## Human cell proteins co-purifying with the SARS-CoV-2 helicase nsp13

Nsp13 is the SARS-CoV-2 helicase, an NTP-dependent enzyme that unwinds RNA and DNA and is needed for viral replication. The study behind these data reported that nsp13 binds an iron-sulfur cluster in its zinc-binding domain, a domain usually thought to hold only zinc. Here nsp13 was used as bait to pull down binding partners from cultured human cells. Each pull-down was compared with a control pull-down made without nsp13, so proteins that rise are candidate interactors.

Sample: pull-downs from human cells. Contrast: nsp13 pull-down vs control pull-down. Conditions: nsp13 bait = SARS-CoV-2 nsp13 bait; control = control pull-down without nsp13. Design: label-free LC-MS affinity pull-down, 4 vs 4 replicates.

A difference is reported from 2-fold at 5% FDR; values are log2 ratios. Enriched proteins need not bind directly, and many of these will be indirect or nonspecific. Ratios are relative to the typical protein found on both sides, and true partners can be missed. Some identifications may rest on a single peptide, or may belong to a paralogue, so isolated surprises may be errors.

Of 556 proteins compared, 227 were enriched.

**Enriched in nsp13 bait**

| Gene name | Protein | Log2 fold change |
| --- | --- | --- |
| PRMT5 | Protein arginine N-methyltransferase 5 | +5.3 |
| HSPA4 | Heat shock 70 kDa protein 4 | +5.2 |
| UBE2O | (E3-independent) E2 ubiquitin-conjugating enzyme | +5.0 |
| ISCU | Iron-sulfur cluster assembly enzyme ISCU | +4.9 |
| HSPH1 | Heat shock protein 105 kDa | +4.6 |
| WDR77 | Methylosome protein WDR77 | +4.5 |
| DNAJA1 | DnaJ homolog subfamily A member 1 | +4.5 |
| RBM14 | RNA-binding protein 14 | +4.4 |
| H1-4 | Histone H1.4 | +4.1 |
| MATR3 | Matrin-3 | +4.1 |
| CCT5 | T-complex protein 1 subunit epsilon | +4.0 |
| CCT7 | T-complex protein 1 subunit eta | +3.9 |
| HNRNPM | Heterogeneous nuclear ribonucleoprotein M | +3.9 |
| RPL28 | Large ribosomal subunit protein eL28 | +3.8 |
| BIRC6 | Dual E2 ubiquitin-conjugating enzyme/E3 ubiquitin-protein ligase BIRC6 | +3.7 |
| CALU | Calumenin | +3.7 |
| MAGED1 | Melanoma-associated antigen D1 | +3.6 |
| HSCB | Iron-sulfur cluster co-chaperone protein HscB | +3.6 |
| KIF11 | Kinesin-like protein KIF11 | +3.5 |
| RCN2 | Reticulocalbin-2 | +3.5 |
| UBR4 | E3 ubiquitin-protein ligase UBR4 | +3.4 |
| RPL9 | Large ribosomal subunit protein uL6 | +3.3 |
| CCT4 | T-complex protein 1 subunit delta | +3.3 |
| CCT2 | T-complex protein 1 subunit beta | +3.3 |
| RPL3 | Large ribosomal subunit protein uL3 | +3.3 |
| TCP1 | T-complex protein 1 subunit alpha | +3.2 |
| EFTUD2 | 116 kDa U5 small nuclear ribonucleoprotein component | +3.1 |
| H1-2 | Histone H1.2 | +3.0 |
| RPL13 | Large ribosomal subunit protein eL13 | +2.9 |
| RPL5 | Large ribosomal subunit protein uL18 | +2.9 |
| FASN | Fatty acid synthase | +2.8 |
| PSMD2 | 26S proteasome non-ATPase regulatory subunit 2 | +2.7 |
| NONO | Non-POU domain-containing octamer-binding protein | +2.7 |
| RPS2 | Small ribosomal subunit protein uS5 | +2.7 |
| RPL29 | Large ribosomal subunit protein eL29 | +2.7 |
| IRS4 | Insulin receptor substrate 4 | +2.7 |
| RCN1 | Reticulocalbin-1 | +2.6 |
| MYL12B | Myosin regulatory light chain 12B | +2.6 |
| NME1 | Nucleoside diphosphate kinase A | +2.5 |
| AKAP8 | A-kinase anchor protein 8 | +2.5 |
| PRPF8 | Pre-mRNA-processing-splicing factor 8 | +2.5 |
| AKAP8L | A-kinase anchor protein 8-like | +2.5 |
| CCT6A | T-complex protein 1 subunit zeta | +2.5 |
| PSMC6 | 26S proteasome regulatory subunit 10B | +2.4 |
| SMN1 | Survival motor neuron protein | +2.4 |
| RPL35A | Large ribosomal subunit protein eL33 | +2.4 |
| PFKL | ATP-dependent 6-phosphofructokinase, liver type | +2.4 |
| PSMD13 | 26S proteasome non-ATPase regulatory subunit 13 | +2.3 |
| EIF3B | Eukaryotic translation initiation factor 3 subunit B | +2.3 |
| PSMC2 | 26S proteasome regulatory subunit 7 | +2.3 |
| DDX21 | Nucleolar RNA helicase 2 | +2.2 |
| DNAJA2 | DnaJ homolog subfamily A member 2 | +2.2 |
| HNRNPH2 | Heterogeneous nuclear ribonucleoprotein H2 | +2.2 |
| NAP1L4 | Nucleosome assembly protein 1-like 4 | +2.2 |
| PSMD11 | 26S proteasome non-ATPase regulatory subunit 11 | +2.2 |
| SNRPB | Small nuclear ribonucleoprotein-associated proteins B and B' | +2.1 |
| PSMC5 | 26S proteasome regulatory subunit 8 | +2.1 |
| DDX5 | Probable ATP-dependent RNA helicase DDX5 | +2.1 |
| PPP6C | Serine/threonine-protein phosphatase 6 catalytic subunit | +2.1 |
| MAP1B | Microtubule-associated protein 1B | +2.1 |
| RPL34 | Large ribosomal subunit protein eL34 | +2.1 |
| RPS24 | Small ribosomal subunit protein eS24 | +2.0 |
| PFKP | ATP-dependent 6-phosphofructokinase, platelet type | +2.0 |
| SF3B3 | Splicing factor 3B subunit 3 | +2.0 |
| TRAFD1 | TRAF-type zinc finger domain-containing protein 1 | +2.0 |
| CCT6B | T-complex protein 1 subunit zeta-2 | +2.0 |
| ALYREF | THO complex subunit 4 | +2.0 |
| SNRPD2 | Small nuclear ribonucleoprotein Sm D2 | +1.9 |
| RPL4 | Large ribosomal subunit protein uL4 | +1.9 |
| IMPDH2 | Inosine-5'-monophosphate dehydrogenase 2 | +1.9 |
| DKC1 | H/ACA ribonucleoprotein complex subunit DKC1 | +1.9 |
| NAP1L1 | Nucleosome assembly protein 1-like 1 | +1.9 |
| COPG2 | Coatomer subunit gamma-2 | +1.9 |
| CLUH | Clustered mitochondria protein homolog | +1.9 |
| PTBP1 | Polypyrimidine tract-binding protein 1 | +1.8 |
| H2BC18 | Histone H2B type 2-F | +1.8 |
| PRKDC | DNA-dependent protein kinase catalytic subunit | +1.8 |
| RPL37A | Large ribosomal subunit protein eL43 | +1.8 |
| MYL6 | Myosin light polypeptide 6 | +1.8 |
| GPN3 | GPN-loop GTPase 3 | +1.8 |
| RPL27 | Large ribosomal subunit protein eL27 | +1.8 |
| PSMC3 | 26S proteasome regulatory subunit 6A | +1.8 |
| CAD | Multifunctional protein CAD | +1.7 |
| RPL26 | Large ribosomal subunit protein uL24 | +1.7 |
| PCNA | Proliferating cell nuclear antigen | +1.7 |
| SUPT16H | FACT complex subunit SPT16 | +1.7 |
| PSMC4 | 26S proteasome regulatory subunit 6B | +1.7 |
| SNRNP70 | U1 small nuclear ribonucleoprotein 70 kDa | +1.7 |
| SFPQ | Splicing factor, proline- and glutamine-rich | +1.7 |
| DNAJB6 | DnaJ homolog subfamily B member 6 | +1.6 |
| G3BP1 | Ras GTPase-activating protein-binding protein 1 | +1.6 |
| CCT3 | T-complex protein 1 subunit gamma | +1.6 |
| SRSF7 | Serine/arginine-rich splicing factor 7 | +1.6 |
| RBBP4 | Histone-binding protein RBBP4 | +1.6 |
| U2AF2 | Splicing factor U2AF 65 kDa subunit | +1.6 |
| RPL6 | Large ribosomal subunit protein eL6 | +1.6 |
| HUWE1 | E3 ubiquitin-protein ligase HUWE1 | +1.6 |
| SRSF3 | Serine/arginine-rich splicing factor 3 | +1.6 |
| SF3B1 | Splicing factor 3B subunit 1 | +1.6 |
| SRSF6 | Serine/arginine-rich splicing factor 6 | +1.5 |
| RPL36A | Large ribosomal subunit protein eL42 | +1.5 |
| KHDRBS1 | KH domain-containing, RNA-binding, signal transduction-associated protein 1 | +1.5 |
| WDR18 | WD repeat-containing protein 18 | +1.5 |
| HSP90AA1 | Heat shock protein HSP 90-alpha | +1.5 |
| BCLAF1 | Bcl-2-associated transcription factor 1 | +1.5 |
| HNRNPD | Heterogeneous nuclear ribonucleoprotein D0 | +1.5 |
| RPS15 | Small ribosomal subunit protein uS19 | +1.5 |
| SSRP1 | FACT complex subunit SSRP1 | +1.5 |
| SNRPD3 | Small nuclear ribonucleoprotein Sm D3 | +1.5 |
| RPS17 | Small ribosomal subunit protein eS17 | +1.5 |
| RPS8 | Small ribosomal subunit protein eS8 | +1.5 |
| NACA | Nascent polypeptide-associated complex subunit alpha | +1.4 |
| GTPBP4 | GTP-binding protein 4 | +1.4 |
| PPP2R1A | Serine/threonine-protein phosphatase 2A 65 kDa regulatory subunit A alpha isoform | +1.4 |
| PSMD4 | 26S proteasome non-ATPase regulatory subunit 4 | +1.4 |
| RPS16 | Small ribosomal subunit protein uS9 | +1.4 |
| RPS15A | Small ribosomal subunit protein uS8 | +1.4 |
| PRRC2A | Protein PRRC2A | +1.4 |
| PSMC1 | 26S proteasome regulatory subunit 4 | +1.3 |
| COPB1 | Coatomer subunit beta | +1.3 |
| SNU13 | NHP2-like protein 1 | +1.3 |
| THRAP3 | Thyroid hormone receptor-associated protein 3 | +1.3 |
| EIF3G | Eukaryotic translation initiation factor 3 subunit G | +1.3 |
| RPL35 | Large ribosomal subunit protein uL29 | +1.3 |
| EIF4B | Eukaryotic translation initiation factor 4B | +1.3 |
| RPL8 | Large ribosomal subunit protein uL2 | +1.3 |
| GRWD1 | Glutamate-rich WD repeat-containing protein 1 | +1.3 |
| PUF60 | Poly(U)-binding-splicing factor PUF60 | +1.2 |
| EIF2S3 | Eukaryotic translation initiation factor 2 subunit 3 | +1.2 |
| SF3A3 | Splicing factor 3A subunit 3 | +1.2 |
| SNRPD1 | Small nuclear ribonucleoprotein Sm D1 | +1.2 |
| BAG2 | BAG family molecular chaperone regulator 2 | +1.2 |
| DDX17 | Probable ATP-dependent RNA helicase DDX17 | +1.2 |
| SNRPA | U1 small nuclear ribonucleoprotein A | +1.2 |
| POLDIP3 | Polymerase delta-interacting protein 3 | +1.2 |
| CDK1 | Cyclin-dependent kinase 1 | +1.1 |
| YWHAZ | 14-3-3 protein zeta/delta | +1.1 |
| TRIM28 | Transcription intermediary factor 1-beta | +1.1 |
| PSMD1 | 26S proteasome non-ATPase regulatory subunit 1 | +1.1 |
| RPL14 | Large ribosomal subunit protein eL14 | +1.1 |
| PRMT1 | Protein arginine N-methyltransferase 1 | +1.1 |
| SNRPA1 | U2 small nuclear ribonucleoprotein A' | +1.1 |
| TUBA1A | Tubulin alpha-1A chain | +1.1 |
| RPL19 | Large ribosomal subunit protein eL19 | +1.1 |
| OBI1 | ORC ubiquitin ligase 1 | +1.1 |
| PPM1G | Protein phosphatase 1G | +1.1 |
| TUBA4A | Tubulin alpha-4A chain | +1.0 |
| NCBP1 | Nuclear cap-binding protein subunit 1 | +1.0 |

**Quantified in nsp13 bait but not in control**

| Gene name | Description | Replicates detected |
| --- | --- | --- |
| TXNDC12 | Thioredoxin domain-containing protein 12 | 4/4 |
| RPL21 | Large ribosomal subunit protein eL21 | 4/4 |
| CLNS1A | Methylosome subunit pICln | 4/4 |
| RBM10 | RNA-binding protein 10 | 4/4 |
| GEMIN4 | Gem-associated protein 4 | 4/4 |
| FAU | Ubiquitin-like FUBI-ribosomal protein eS30 fusion protein | 4/4 |
| RPL18A | Large ribosomal subunit protein eL20 | 4/4 |
| ABCF2 | ATP-binding cassette sub-family F member 2 | 4/4 |
| HNRNPA0 | Heterogeneous nuclear ribonucleoprotein A0 | 4/4 |
| RPL10 | Large ribosomal subunit protein uL16 | 4/4 |
| PPM1B | Protein phosphatase 1B | 4/4 |
| DNAJC7 | DnaJ homolog subfamily C member 7 | 4/4 |
| ERLIN2 | Erlin-2 | 4/4 |
| IPO9 | Importin-9 | 4/4 |
| FBL | rRNA 2'-O-methyltransferase fibrillarin | 4/4 |
| RBM39 | RNA-binding protein 39 | 4/4 |
| SF3B2 | Splicing factor 3B subunit 2 | 4/4 |
| NOP2 | 28S rRNA (cytosine(4447)-C(5))-methyltransferase | 4/4 |
| U2SURP | U2 snRNP-associated SURP motif-containing protein | 4/4 |
| SRSF1 | Serine/arginine-rich splicing factor 1 | 4/4 |
| TUBB6 | Tubulin beta-6 chain | 4/4 |
| PPP6R3 | Serine/threonine-protein phosphatase 6 regulatory subunit 3 | 4/4 |
| IPO4 | Importin-4 | 4/4 |
| DYNLL2 | Dynein light chain 2, cytoplasmic | 4/4 |
| KCTD5 | BTB/POZ domain-containing protein KCTD5 | 4/4 |
| MYH10 | Myosin-10 | 4/4 |
| RIOK1 | Serine/threonine-protein kinase RIO1 | 4/4 |
| IPO7 | Importin-7 | 4/4 |
| IPO5 | Importin-5 | 4/4 |
| NOLC1 | Nucleolar and coiled-body phosphoprotein 1 | 4/4 |
| TUBB3 | Tubulin beta-3 chain | 4/4 |
| SPTAN1 | Spectrin alpha chain, non-erythrocytic 1 | 4/4 |
| FARSA | Phenylalanine--tRNA ligase alpha subunit | 4/4 |
| HSPD1 | 60 kDa heat shock protein, mitochondrial | 4/4 |
| BAG6 | Large proline-rich protein BAG6 | 4/4 |
| TUBB4A | Tubulin beta-4A chain | 4/4 |
| CDC5L | Cell division cycle 5-like protein | 4/4 |
| PPP6R1 | Serine/threonine-protein phosphatase 6 regulatory subunit 1 | 4/4 |
| KPNA2 | Importin subunit alpha-1 | 4/4 |
| SF3A1 | Splicing factor 3A subunit 1 | 4/4 |
| COPA | Coatomer subunit alpha | 4/4 |
| NPM3 | Nucleoplasmin-3 | 4/4 |
| POLR2B | DNA-directed RNA polymerase II subunit RPB2 | 4/4 |
| MYBBP1A | Myb-binding protein 1A | 4/4 |
| LYAR | Cell growth-regulating nucleolar protein | 4/4 |
| PPP2CB | Serine/threonine-protein phosphatase 2A catalytic subunit beta isoform | 4/4 |
| KCTD17 | BTB/POZ domain-containing protein KCTD17 | 4/4 |
| DICER1 | Endoribonuclease Dicer | 4/4 |
| SNRPC | U1 small nuclear ribonucleoprotein C | 4/4 |
| XRN2 | 5'-3' exoribonuclease 2 | 4/4 |
| PASK | PAS domain-containing serine/threonine-protein kinase | 4/4 |
| TRA2A | Transformer-2 protein homolog alpha | 4/4 |
| NUDT21 | Cleavage and polyadenylation specificity factor subunit 5 | 4/4 |
| GANAB | Neutral alpha-glucosidase AB | 4/4 |
| WDCP | WD repeat and coiled-coil-containing protein | 4/4 |
| SRSF10 | Serine/arginine-rich splicing factor 10 | 4/4 |
| ABCF1 | ATP-binding cassette sub-family F member 1 | 4/4 |
| PELP1 | Proline-, glutamic acid- and leucine-rich protein 1 | 4/4 |
| HNRNPL | Heterogeneous nuclear ribonucleoprotein L | 4/4 |
| MARS1 | Methionine--tRNA ligase, cytoplasmic | 4/4 |
| RPL32 | Large ribosomal subunit protein eL32 | 4/4 |
| RPL26L1 | Ribosomal protein uL24-like | 4/4 |
| RPN1 | Dolichyl-diphosphooligosaccharide--protein glycosyltransferase subunit 1 | 4/4 |
| H1-10 | Histone H1.10 | 4/4 |
| MDN1 | Midasin | 4/4 |
| PFKM | ATP-dependent 6-phosphofructokinase, muscle type | 4/4 |
| TMEM33 | Transmembrane protein 33 | 4/4 |
| DPM1 | Dolichol-phosphate mannosyltransferase subunit 1 | 4/4 |
| SMC4 | Structural maintenance of chromosomes protein 4 | 4/4 |
| PCCB | Propionyl-CoA carboxylase beta chain, mitochondrial | 4/4 |
| LAS1L | Ribosomal biogenesis protein LAS1L | 4/4 |
| NOP56 | Nucleolar protein 56 | 4/4 |
| TECR | Very-long-chain enoyl-CoA reductase | 4/4 |
| EIF2S2 | Eukaryotic translation initiation factor 2 subunit 2 | 4/4 |
| PPIA | Peptidyl-prolyl cis-trans isomerase A | 4/4 |
| EBNA1BP2 | Probable rRNA-processing protein EBP2 | 4/4 |
| TOP1 | DNA topoisomerase 1 | 4/4 |
| PYM1 | Partner of Y14 and mago | 4/4 |
| PRPSAP1 | Phosphoribosyl pyrophosphate synthase-associated protein 1 | 4/4 |

The methylosome is strongly represented: PRMT5 tops the list and WDR77 is also among the most enriched, and CLNS1A and the SMN-complex protein GEMIN4 are found only with the bait. The SMN-complex protein SMN1 and the Sm protein SNRPD3, which the methylosome methylates, are also enriched. The Fe-S cluster assembly scaffold ISCU and its co-chaperone HSCB are also enriched, as are CCT chaperonin subunits and HSP70/HSP110 chaperones. Chaperones, ribosomal proteins and histones often bind non-specifically in pull-downs, so enrichment of these groups alone is weaker evidence of a direct interaction.